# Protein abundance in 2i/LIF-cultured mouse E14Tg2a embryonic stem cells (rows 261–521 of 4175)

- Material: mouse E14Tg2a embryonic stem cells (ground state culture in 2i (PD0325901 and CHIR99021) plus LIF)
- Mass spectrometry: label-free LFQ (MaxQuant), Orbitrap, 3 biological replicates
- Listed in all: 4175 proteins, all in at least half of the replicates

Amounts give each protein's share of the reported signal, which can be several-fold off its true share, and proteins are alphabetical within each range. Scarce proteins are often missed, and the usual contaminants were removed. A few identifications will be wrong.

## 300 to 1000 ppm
Abce1; Abcf2; Aco2; Actn1; Adh5; Ahsa1; Aldh2; Alpl; Anp32a; Anxa6; Ap2b1; Apex1; Arf1/Arf3.
Atp1a1; Atp2a2; Atp5f1c; Atp5pb; Atp5pd; Atp5po; Atp6v1a; Atxn2l; Bcat1; Btf3; Bzw1; Calu; Cap1.
Caprin1; Cbx3; Cdk1; Ciapin1; Cnbp; Cndp2; Copa; Copb1; Cs; Csde1; Csnk2a1; Ctnnb1; Ctps1.
Cul4b; Cxxc1; Ddx1; Ddx17; Dhx15; Dkc1; Dnaja1; Dnaja2; Dnajc7; Dnm1l; Dpp3; Dst; Ehd1.
Eif2s1; Eif2s2; Eif2s3x; Eif3c; Eif3d; Eif3e; Eif3f; Eif3h; Eif3i; Eif3l; Eif3m; Eif4a3; Eif4b.
Elavl1; Etf1; Farsa; Fh; Fkbp3; Fxr1; G3bp2; Ganab; Gcn1; Get3; Glrx3; Glud1; Gmps.
Got1; Gspt1; Gsr; Gsta4; Gstp1; Gtpbp4; H2ax; Hcfc1; Hdac1; Hdgf; Heatr1; Hnrnph1; Hsph1.
Huwe1; Hyou1; Igf2bp3; Ilf3; Immt; Ipo7; Kars1; Khsrp; L1td1; Lars1; Lasp1; Lig1; Lima1.
Lrpprc; Macf1; Map4; Mapk1; Mars1; Mdh1; Mdn1; Mki67; Mov10; Myh10; Naca; Nars1; Nat10.
Ncapd2; Nedd4; Nmt1; Nono; Nop2; Nop58; Npepps; Nsf; Nsfl1c; Nsun2; Nup85; Nup93; Ogdh.
Park7; Pcbp2; Pdcd11; Pdia6; Pebp1; Pes1; Pfas; Ppib; Ppp1ca; Ppp2ca; Prdx2; Prdx4; Prep.
Prpf19; Prps1; Psat1; Psip1; Psma1; Psma2; Psma4; Psma5; Psma6; Psma7; Psmb5; Psmc1; Psmc2.
Psmc3; Psmc4; Psmc5; Psmc6; Psmd1; Psmd11; Psmd12; Psmd13; Psmd3; Psmd6; Psmd7; Psph; Ptges3.
Qars1; Rab1a; Rab7a; Ranbp1; Ranbp2; Rangap1; Rars1; Rbm14; Rbmxl1; Rhoa; Rif1; Rnf213; Rpl21.
Rpl22; Rpl29; Rpl35; Rpl35a; Rpl36; Rpl36a; Rpl37a; Rpl38; Rplp1; Rplp2; Rpn2; Rps20; Rps23.
Rps24; Rps26; Rps27l; Rps28; Rps29; Rsl1d1; Rtcb; Rtn4; Ruvbl1; Ruvbl2; Sdha; Sf3a1; Sf3b2.
Sf3b3; Shmt1; Shmt2; Slc25a13; Slc25a3; Slc25a4; Slc2a3; Smarca5; Smarcc1; Snrnp70; Snrpd1; Snrpd2; Snrpd3.
Srm; Srrm2; Srsf1; Srsf2; Srsf6; Srsf7; Ssrp1; St13; Strap; Sugt1; Supt16h; Syncrip; Tagln2.
Tardbp; Tars1; Tecr; Tln1; Tnpo1; Tpt1; Trap1; Trip12; Tubb2b; Tubb3; Tufm; Txn; Txnrd1.
Uba2; Ube2l3; Ube2n; Ubtf; Umps; Upf1; Uqcrc2; Usp5; Usp7; Usp9x; Vcl; Vdac2; Yars1.
Ybx3.